**pir-2 (Probable tyrosine-protein phosphatase pir-2) in Caenorhabditis elegans**

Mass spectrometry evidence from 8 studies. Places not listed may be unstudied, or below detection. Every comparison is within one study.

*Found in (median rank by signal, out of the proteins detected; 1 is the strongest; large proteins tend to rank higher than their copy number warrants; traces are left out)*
- L4 larva | #2800 of 6000 (1 study)
- whole body | #3200 of 5300 (3 studies, 2000 to 3400)

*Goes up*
- whole L1 larvae of Caenorhabditis elegans (wild type N2); UV-B (60 mJ/cm2, 6 h) vs mock treatment: 1.5-fold (n=5)
- whole 4-day-old adult Caenorhabditis elegans EG1285 unc-47p::GFP GABAergic reporter worms; 200 µg/mL silica nanoparticles vs water mock control: 1.6-fold (n=6)

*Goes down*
- 1-day-old adult Caenorhabditis elegans wild-type worms; cisplatin (300 ug/ml, 6 h) vs untreated: 1.5-fold (n=4)

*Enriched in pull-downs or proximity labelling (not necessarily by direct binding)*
- streptavidin pull-downs of biotinylated proteins from whole Caenorhabditis elegans animals; DAF-16::TurboID pull-down in daf-2(e1370) vs control line pull-down: quantified only in DAF-16 daf-2 (n=3)
- TurboID proximity-labelling pull-downs from adult Caenorhabditis elegans; TurboID::PRG-1 pull-down vs TurboID::PIE-1 3'UTR control: 2.6-fold (n=3)